**Rplp0 – Large ribosomal subunit protein uL10 in Rattus norvegicus**

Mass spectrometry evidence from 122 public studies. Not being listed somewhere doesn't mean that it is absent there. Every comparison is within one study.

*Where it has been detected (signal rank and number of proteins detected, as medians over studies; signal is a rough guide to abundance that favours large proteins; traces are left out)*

heart primordium | #68 of 7200 (1 study)
primitive heart tube | #80 of 7100 (1 study)
INS-1 832/13 cells | #67 of 3200 (1 study)
INS-1E cells | #99 of 6300 (2 studies, 98 to 100)
thymus | #99 of 3800 (1 study)
prostate | #100 of 3900 (1 study)
RCS cells | #95 of 3400 (1 study)
submandibular gland | #110 of 4700 (1 study)
cultured neuronal cells | #140 of 6300 (1 study)
cardiac fibroblasts | #120 of 2800 (1 study)
Sertoli cells | #160 of 4400 (1 study)
INS-1 cells | #170 of 5000 (1 study)
astrocytes | #120 of 2200 (2 studies, 87 to 160)
spermatocytes | #180 of 4300 (1 study)
cardiomyocytes | #170 of 3500 (4 studies, 120 to 280)
spermatids | #200 of 4200 (1 study)
heart ventricle | #150 of 2100 (1 study)
bone marrow mesenchymal stromal cells | #300 of 7300 (1 study)
ovary | #180 of 2400 (1 study)
PC12 cells | #230 of 3600 (3 studies, 75 to 510)
NR8383 cells | #270 of 3700 (2 studies, 180 to 360)
liver microtissues | #140 of 880 (1 study)
oligodendrocyte precursor cells | #280 of 3400 (1 study)
left atrium | #370 of 5600 (1 study)
C6 cells | #160 of 1100 (2 studies, 120 to 200)
saliva | #96 of 360 (1 study)
right atrium | #390 of 5700 (1 study)
colon | #230 of 1800 (1 study)
left ventricle | #400 of 5400 (1 study)
testis | #300 of 3000 (4 studies, 210 to 320)
spleen | #280 of 2600 (1 study)
tendon | #82 of 220 (1 study)
liver | #320 of 3000 (14 studies, middle half 250 to 520)
lung | #430 of 5100 (3 studies, 380 to 440)
neurointermediate lobe of pituitary | #520 of 7400 (2 studies, 500 to 540)
primary hepatocytes | #280 of 2200 (1 study)
atrial cardiomyocytes | #440 of 4400 (1 study)
cerebral cortex | #420 of 3900 (1 study)
glomerulus | #530 of 6200 (1 study)
trigeminal ganglion | #470 of 4800 (1 study)
periodontal ligament | #99 of 190 (1 study)
right ventricle | #420 of 3200 (2 studies, 420 to 430)
skeletal muscle | #410 of 2600 (2 studies, 400 to 420)
heart left ventricle | #470 of 3300 (4 studies, 320 to 520)
cerebellar white matter | #570 of 4900 (1 study)
cerebellum molecular layer | #600 of 5100 (1 study)
kidney tubules | #650 of 5900 (1 study)
kidney | #470 of 2900 (5 studies, 390 to 1100)
cortical neurons | #500 of 3300 (2 studies, 200 to 810)
spinal cord | #680 of 5500 (4 studies, 400 to 3200)
NR8383 macrophages | #350 of 1300 (1 study)
lateral septum | #600 of 3800 (1 study)
ependymal cells | #350 of 1100 (1 study)
frontal cortex | #790 of 5800 (2 studies, 640 to 930)
brain | #630 of 3000 (8 studies, middle half 500 to 740)
muscle | #440 of 1400 (1 study)
cardiomyocyte-neuron co-culture | #580 of 2500 (1 study)
heart | #540 of 2100 (14 studies, middle half 480 to 600)
hippocampus | #770 of 4200 (10 studies, middle half 710 to 880)
medial amygdala | #810 of 4500 (1 study)
neocortex | #720 of 3300 (1 study)
medial prefrontal cortex | #920 of 4500 (1 study)
gastrocnemius muscle | #280 of 400 (1 study)
nucleus accumbens | #1200 of 5900 (2 studies, 1100 to 1200)
bronchoalveolar lavage fluid | #330 of 470 (1 study)
biotube graft | #620 of 1600 (1 study)
plantaris muscle | #670 of 1100 (1 study)
spinal dorsal horn | #880 of 1700 (1 study)
cochlea | #1300 of 2000 (1 study)

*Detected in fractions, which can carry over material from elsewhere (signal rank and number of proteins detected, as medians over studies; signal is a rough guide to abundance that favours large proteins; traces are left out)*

liver, microsomes | #51 of 5400 (1 study)
INS-1E cells, nucleus | #99 of 9300 (1 study)
INS-1E cells, membranes | #100 of 9300 (1 study)
spermatids, manchette | #110 of 1700 (1 study)
INS-1E cells, cytoplasm | #260 of 6800 (1 study)
neonatal ventricular myocytes, culture medium | #79 of 620 (1 study)
forebrain, postsynaptic density lattice | #100 of 360 (1 study)
L6 myoblasts, membranes | #480 of 6200 (1 study)
brain, synaptic vesicles | #360 of 3200 (1 study)
C6 cells, culture medium | #180 of 630 (1 study)
hippocampus, synaptosomes | #320 of 2100 (1 study)
hippocampus, synaptoneurosomes | #440 of 3800 (1 study)
primary hepatocytes, culture medium | #210 of 720 (1 study)
right ventricle, mitochondria | #400 of 2500 (1 study)
juxtamedullary renal cortex, depleted of abundant proteins | #350 of 1500 (1 study)
prefrontal cortex, synaptosomes | #400 of 1800 (1 study)
cultured neuronal cells, culture medium | #530 of 2900 (1 study)
PC12 cells, culture medium | #460 of 1900 (1 study)
outer renal cortex, depleted of abundant proteins | #400 of 1500 (1 study)
frontal cortex, synaptosomes | #900 of 6700 (1 study)
cultured neurons, membranes | #550 of 2300 (1 study)
striatum, membranes | #600 of 2400 (1 study)

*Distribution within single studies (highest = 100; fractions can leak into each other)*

liver 100, spleen 64, testis 61, kidney 53, down to heart 23
liver 100, testis 79, kidney 60, brain 46
fractions of INS-1E cells: nucleus 100, membranes 54, whole 50, cytoplasm 30

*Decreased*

VAMP7 knockout vs wild type — secreted proteins in the culture medium of rat PC12 cells — 3.6-fold (n=3)

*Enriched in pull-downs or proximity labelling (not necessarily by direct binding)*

AKAP2 immunoprecipitation vs control IgG — anti-AKAP2 immunoprecipitations from primary rat cardiac fibroblasts — 2.4-fold (n=3)
PDE3A1-mCherry pull-down vs mCherry alone — RFP-Trap pull-downs from neonatal rat ventricular myocytes — 2.5-fold (n=3)

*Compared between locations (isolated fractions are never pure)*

brain vs liver — Rattus norvegicus — 2.1-fold lower (n=3)
cytoplasm vs total lysate — Rattus norvegicus INS-1E cells — 2-fold lower (n=3)
nucleus vs total lysate — Rattus norvegicus INS-1E cells — 1.9-fold higher (n=3)
kidney vs liver — Rattus norvegicus — 1.7-fold lower (n=3)
liver vs brain — Rattus norvegicus — 2.9-fold higher (n=8, technical repeats)
skeletal muscle vs liver, both fresh frozen — Rattus norvegicus — 2.7-fold lower (n=4)
skeletal muscle vs heart — Rattus norvegicus — 2.4-fold higher (n=8, technical repeats)
testis vs liver, both fresh frozen — Rattus norvegicus — 1.7-fold lower (n=4)